**sdprb – Caveolae-associated protein 2b, Danio rerio**

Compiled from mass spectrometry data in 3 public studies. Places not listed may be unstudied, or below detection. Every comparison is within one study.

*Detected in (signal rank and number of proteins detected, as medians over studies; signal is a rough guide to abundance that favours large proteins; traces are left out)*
* larva — no. 99 of 6000 (1 study)
* larval trunk — no. 1200 of 5700 (1 study)
* embryo — no. 3200 of 7700 (1 study)